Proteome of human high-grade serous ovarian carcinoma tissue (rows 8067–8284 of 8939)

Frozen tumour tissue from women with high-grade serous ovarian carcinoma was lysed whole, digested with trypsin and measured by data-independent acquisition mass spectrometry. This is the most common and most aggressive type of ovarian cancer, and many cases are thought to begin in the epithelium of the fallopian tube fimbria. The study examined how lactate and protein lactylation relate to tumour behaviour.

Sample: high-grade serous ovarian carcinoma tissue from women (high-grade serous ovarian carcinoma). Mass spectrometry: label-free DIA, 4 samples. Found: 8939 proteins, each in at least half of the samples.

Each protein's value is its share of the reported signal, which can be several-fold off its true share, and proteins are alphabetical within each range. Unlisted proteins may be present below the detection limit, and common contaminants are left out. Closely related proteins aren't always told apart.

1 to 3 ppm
ABCA8 (ABC-type organic anion transporter ABCA8) [O94911]; ABHD15 (Protein ABHD15) [Q6UXT9]; ABHD17B (Alpha/beta hydrolase domain-containing protein 17B) [Q5VST6]; ADAP2 (Arf-GAP with dual PH domain-containing protein 2) [Q9NPF8]; ADGRL1 (Adhesion G protein-coupled receptor L1) [O94910]; ADGRL4 (Adhesion G protein-coupled receptor L4) [Q9HBW9]; ALG14 (UDP-N-acetylglucosamine transferase subunit ALG14) [Q96F25]; ALOX15 (Polyunsaturated fatty acid lipoxygenase ALOX15) [P16050]; ANGEL2 (Protein angel homolog 2) [Q5VTE6]; ANKRD6 (Ankyrin repeat domain-containing protein 6) [Q9Y2G4]; ANXA8/ANXA8L1 (Annexin A8) [P13928]; ANXA9 (Annexin A9) [O76027]; ARF3 (ADP-ribosylation factor 3) [P61204]; ARHGAP44 (Rho GTPase-activating protein 44) [Q17R89]; ATP13A3 (Polyamine-transporting ATPase 13A3) [Q9H7F0]; ATXN1 (Ataxin-1) [P54253]; AURKB (Aurora kinase B) [Q96GD4]; B3GALNT1 (UDP-GalNAc:beta-1,3-N-acetylgalactosaminyltransferase 1) [O75752]; B9D1 (B9 domain-containing protein 1) [Q9UPM9]; BCL2 (Apoptosis regulator Bcl-2) [P10415].
BCL6 (B-cell lymphoma 6 protein) [P41182]; BTK (Tyrosine-protein kinase BTK) [Q06187]; C15orf39 (Uncharacterized protein C15orf39) [Q6ZRI6]; C19orf47 (Uncharacterized protein C19orf47) [Q8N9M1]; C1orf53 (Uncharacterized protein C1orf53) [Q5VUE5]; C5orf24 (UPF0461 protein C5orf24) [Q7Z6I8]; CA4 (Carbonic anhydrase 4) [P22748]; CACTIN (Splicing factor Cactin) [Q8WUQ7]; CALCOCO2 (Calcium-binding and coiled-coil domain-containing protein 2) [Q13137]; CAMKMT (Calmodulin-lysine N-methyltransferase) [Q7Z624]; CARD11 (Caspase recruitment domain-containing protein 11) [Q9BXL7]; CBX4 (E3 SUMO-protein ligase CBX4) [O00257]; CCDC32 (Coiled-coil domain-containing protein 32) [Q9BV29]; CD4 (T-cell surface glycoprotein CD4) [P01730]; CDK14 (Cyclin-dependent kinase 14) [O94921]; CDKN1C (Cyclin-dependent kinase inhibitor 1C) [P49918]; CEP97 (Centrosomal protein of 97 kDa) [Q8IW35]; CES3 (Carboxylesterase 3) [Q6UWW8]; CETN3 (Centrin-3) [O15182]; CFAP251 (Cilia- and flagella-associated protein 251) [Q8TBY9].
CFLAR (CASP8 and FADD-like apoptosis regulator) [O15519]; COL11A1 (Collagen alpha-1(XI) chain) [P12107]; COL16A1 (Collagen alpha-1(XVI) chain) [Q07092]; CPE (Carboxypeptidase E) [P16870]; CPNE8 (Copine-8) [Q86YQ8]; CPXM2 (Inactive carboxypeptidase-like protein X2) [Q8N436]; CRADD (Death domain-containing protein CRADD) [P78560]; CRTC3 (CREB-regulated transcription coactivator 3) [Q6UUV7]; CTDSPL (CTD small phosphatase-like protein) [O15194]; CWC25 (Pre-mRNA-splicing factor CWC25 homolog) [Q9NXE8]; DACH1 (Dachshund homolog 1) [Q9UI36]; DENND4A (C-myc promoter-binding protein) [Q7Z401]; DPF3 (Zinc finger protein DPF3) [Q92784]; DYNC2LI1 (Cytoplasmic dynein 2 light intermediate chain 1) [Q8TCX1]; E2F3 (Transcription factor E2F3) [O00716]; E2F5 (Transcription factor E2F5) [Q15329]; EFHD1 (EF-hand domain-containing protein D1) [Q9BUP0]; EFS (Embryonal Fyn-associated substrate) [O43281]; EMILIN2 (EMILIN-2) [Q9BXX0]; ERCC6L (DNA excision repair protein ERCC-6-like) [Q2NKX8].
EXTL3 (Exostosin-like 3) [O43909]; FBRS (Probable fibrosin-1) [Q9HAH7]; FBXO42 (F-box only protein 42) [Q6P3S6]; FBXO44 (F-box only protein 44) [Q9H4M3]; FMO1 (Flavin-containing monooxygenase 1) [Q01740]; FRMD5 (FERM domain-containing protein 5) [Q7Z6J6]; FSAF1 (40S small subunit processome assembly factor 1) [Q8NDD1]; GABARAPL1 (Gamma-aminobutyric acid receptor-associated protein-like 1) [Q9H0R8]; GBA2 (Non-lysosomal glucosylceramidase) [Q9HCG7]; GIMAP7 (GTPase IMAP family member 7) [Q8NHV1]; GLCCI1 (Glucocorticoid-induced transcript 1 protein) [Q86VQ1]; GLIPR1 (Glioma pathogenesis-related protein 1) [P48060]; GPATCH1 (G patch domain-containing protein 1) [Q9BRR8]; GPR180 (Integral membrane protein GPR180) [Q86V85]; GPSM3 (G-protein-signaling modulator 3) [Q9Y4H4]; GTDC1 (tRNA-queuosine alpha-mannosyltransferase) [Q4AE62]; GTF2IRD1 (General transcription factor II-I repeat domain-containing protein 1) [Q9UHL9]; GZMH (Granzyme H) [P20718]; HAUS2 (HAUS augmin-like complex subunit 2) [Q9NVX0]; HIC1 (Hypermethylated in cancer 1 protein) [Q14526].
HPN (Serine protease hepsin) [P05981]; HSPB2 (Heat shock protein beta-2) [Q16082]; HYCC2 (Hyccin 2) [Q8IXS8]; IDNK (Probable gluconokinase) [Q5T6J7]; IGHV3-73 (Immunoglobulin heavy variable 3-73) [A0A0B4J1V6]; IGKV2-40/IGKV2D-40 (Immunoglobulin kappa variable 2-40) [A0A087WW87]; INO80 (Chromatin-remodeling ATPase INO80) [Q9ULG1]; INTS6L (Integrator complex subunit 6-like) [Q5JSJ4]; IRS2 (Insulin receptor substrate 2) [Q9Y4H2]; ITGA9 (Integrin alpha-9) [Q13797]; ITGB7 (Integrin beta-7) [P26010]; JMJD4 (2-oxoglutarate and iron-dependent oxygenase JMJD4) [Q9H9V9]; JUNB (Transcription factor JunB) [P17275]; KDM4B (Lysine-specific demethylase 4B) [O94953]; KIF15 (Kinesin-like protein KIF15) [Q9NS87]; KRTCAP3 (Keratinocyte-associated protein 3) [Q53RY4]; KXD1 (KxDL motif-containing protein 1) [Q9BQD3]; LAMA1 (Laminin subunit alpha-1) [P25391]; LARGE2 (Xylosyl- and glucuronyltransferase LARGE2) [Q8N3Y3]; LARP6 (La-related protein 6) [Q9BRS8].
LGALS12 (Galectin-12) [Q96DT0]; LIAS (Lipoyl synthase, mitochondrial) [O43766]; LIN54 (Protein lin-54 homolog) [Q6MZP7]; LPIN3 (Phosphatidate phosphatase LPIN3) [Q9BQK8]; LRRC8C (Volume-regulated anion channel subunit LRRC8C) [Q8TDW0]; LSAMP (Limbic system-associated membrane protein) [Q13449]; LTBR (Tumor necrosis factor receptor superfamily member 3) [P36941]; MACC1 (Metastasis-associated in colon cancer protein 1) [Q6ZN28]; MACROD2 (ADP-ribose glycohydrolase MACROD2) [A1Z1Q3]; MAFG (Transcription factor MafG) [O15525]; MAGEA4 (Melanoma-associated antigen 4) [P43358]; MAGI3 (Membrane-associated guanylate kinase, WW and PDZ domain-containing protein 3) [Q5TCQ9]; MAP3K5 (Mitogen-activated protein kinase kinase kinase 5) [Q99683]; MAP4K2 (Mitogen-activated protein kinase kinase kinase kinase 2) [Q12851]; MAP9 (Microtubule-associated protein 9) [Q49MG5]; MASP2 (Mannan-binding lectin serine protease 2) [O00187]; MAST4 (Microtubule-associated serine/threonine-protein kinase 4) [O15021]; MBTD1 (MBT domain-containing protein 1) [Q05BQ5]; MCC (Colorectal mutant cancer protein) [P23508]; MICALL2 (MICAL-like protein 2) [Q8IY33].
MISP3 (Uncharacterized protein MISP3) [Q96FF7]; MS4A6A (Membrane-spanning 4-domains subfamily A member 6A) [Q9H2W1]; MST1R (Macrophage-stimulating protein receptor) [Q04912]; NANP (N-acylneuraminate-9-phosphatase) [Q8TBE9]; NEK1 (Serine/threonine-protein kinase Nek1) [Q96PY6]; NEK3 (Serine/threonine-protein kinase Nek3) [P51956]; NFASC (Neurofascin) [O94856]; NFAT5 (Nuclear factor of activated T-cells 5) [O94916]; NGRN (Neugrin) [Q9NPE2]; NIPAL2 (NIPA-like protein 2) [Q9H841]; NOS3 (Nitric oxide synthase 3) [P29474]; NOTCH1 (Neurogenic locus notch homolog protein 1) [P46531]; NSD3 (Histone-lysine N-methyltransferase NSD3) [Q9BZ95]; NTN4 (Netrin-4) [Q9HB63]; OGFRL1 (Opioid growth factor receptor-like protein 1) [Q5TC84]; PAMR1 (Inactive serine protease PAMR1) [Q6UXH9]; PASK (PAS domain-containing serine/threonine-protein kinase) [Q96RG2]; PCNX3 (Pecanex-like protein 3) [Q9H6A9]; PEX10 (Peroxisome biogenesis factor 10) [O60683]; PEX12 (Peroxisome assembly protein 12) [O00623].
PEX26 (Peroxisome assembly protein 26) [Q7Z412]; PFKFB4 (6-phosphofructo-2-kinase/fructose-2,6-bisphosphatase 4) [Q16877]; PGGHG (Protein-glucosylgalactosylhydroxylysine glucosidase) [Q32M88]; PGR (Progesterone receptor) [P06401]; PJA1 (E3 ubiquitin-protein ligase Praja-1) [Q8NG27]; PJA2 (E3 ubiquitin-protein ligase Praja-2) [O43164]; PLEKHB2 (Pleckstrin homology domain-containing family B member 2) [Q96CS7]; PLEKHG1 (Pleckstrin homology domain-containing family G member 1) [Q9ULL1]; PLEKHG2 (Pleckstrin homology domain-containing family G member 2) [Q9H7P9]; PLEKHM1 (Pleckstrin homology domain-containing family M member 1) [Q9Y4G2]; POM121 (Nuclear envelope pore membrane protein POM 121) [Q96HA1]; PPM1L (Protein phosphatase 1L) [Q5SGD2]; PPP1R12B (Protein phosphatase 1 regulatory subunit 12B) [O60237]; PROZ (Vitamin K-dependent protein Z) [P22891]; RAB36 (Ras-related protein Rab-36) [O95755]; RAB38 (Ras-related protein Rab-38) [P57729]; RAB3C (Ras-related protein Rab-3C) [Q96E17]; RAD51AP1 (RAD51-associated protein 1) [Q96B01]; RAD54L2 (Helicase ARIP4) [Q9Y4B4]; RGS12 (Regulator of G-protein signaling 12) [O14924].
RIOK3 (Serine/threonine-protein kinase RIO3) [O14730]; RNLS (Renalase) [Q5VYX0]; ROR1 (Inactive tyrosine-protein kinase transmembrane receptor ROR1) [Q01973]; SAXO4 (Stabilizer of axonemal microtubules 4) [Q7Z5V6]; SCAND1 (SCAN domain-containing protein 1) [P57086]; SDCCAG8 (Serologically defined colon cancer antigen 8) [Q86SQ7]; SECISBP2L (Selenocysteine insertion sequence-binding protein 2-like) [Q93073]; SELP (P-selectin) [P16109]; SEMA3C (Semaphorin-3C) [Q99985]; SENP8 (Sentrin-specific protease 8) [Q96LD8]; SH3GL2 (Endophilin-A1) [Q99962]; SHANK3 (SH3 and multiple ankyrin repeat domains protein 3) [Q9BYB0]; SHROOM4 (Protein Shroom4) [Q9ULL8]; SLC43A2 (Large neutral amino acids transporter small subunit 4) [Q8N370]; SLC7A6 (Y+L amino acid transporter 2) [Q92536]; SMOC2 (SPARC-related modular calcium-binding protein 2) [Q9H3U7]; SNAP25 (Synaptosomal-associated protein 25) [P60880]; SNX30 (Sorting nexin-30) [Q5VWJ9]; SOS2 (Son of sevenless homolog 2) [Q07890]; SOX5 (Transcription factor SOX-5) [P35711].
SPAG1 (Sperm-associated antigen 1) [Q07617]; SRR (Serine racemase) [Q9GZT4]; SSH1 (Protein phosphatase Slingshot homolog 1) [Q8WYL5]; STK16 (Serine/threonine-protein kinase 16) [O75716]; SYDE1 (Rho GTPase-activating protein SYDE1) [Q6ZW31]; TAF3 (Transcription initiation factor TFIID subunit 3) [Q5VWG9]; TAF9 (Transcription initiation factor TFIID subunit 9) [Q16594]; TAX1BP1 (Tax1-binding protein 1) [Q86VP1]; TC2N (Tandem C2 domains nuclear protein) [Q8N9U0]; TCTN2 (Tectonic-2) [Q96GX1]; TFPT (TCF3 fusion partner) [P0C1Z6]; TIAM1 (Rho guanine nucleotide exchange factor TIAM1) [Q13009]; TLCD1 (TLC domain-containing protein 1) [Q96CP7]; TMEM129 (E3 ubiquitin-protein ligase TM129) [A0AVI4]; TMEM132C (Transmembrane protein 132C) [Q8N3T6]; TMEM135 (Transmembrane protein 135) [Q86UB9]; TPST1 (Protein-tyrosine sulfotransferase 1) [O60507]; TRIM68 (E3 ubiquitin-protein ligase TRIM68) [Q6AZZ1]; TSC1 (Hamartin) [Q92574]; TTC9 (Tetratricopeptide repeat protein 9A) [Q92623].
TULP3 (Tubby-related protein 3) [O75386]; USP38 (Ubiquitin carboxyl-terminal hydrolase 38) [Q8NB14]; VAMP4 (Vesicle-associated membrane protein 4) [O75379]; VAT1L (Synaptic vesicle membrane protein VAT-1 homolog-like) [Q9HCJ6]; VWA2 (von Willebrand factor A domain-containing protein 2) [Q5GFL6]; WASF3 (Actin-binding protein WASF3) [Q9UPY6]; WHR1 (Winged helix repair factor 1) [P49842]; WWP2 (NEDD4-like E3 ubiquitin-protein ligase WWP2) [O00308]; ZAP70 (Tyrosine-protein kinase ZAP-70) [P43403]; ZBTB33 (Transcriptional regulator Kaiso) [Q86T24]; ZEB2 (Zinc finger E-box-binding homeobox 2) [O60315]; ZFP36L2 (mRNA decay activator protein ZFP36L2) [P47974]; ZFP37 (Zinc finger protein 37 homolog) [Q9Y6Q3]; ZFYVE27 (Protrudin) [Q5T4F4]; ZNF414 (Zinc finger protein 414) [Q96IQ9]; ZNF644 (Zinc finger protein 644) [Q9H582]; ZNF768 (Zinc finger protein 768) [Q9H5H4]; ZSCAN26 (Zinc finger and SCAN domain-containing protein 26) [Q16670].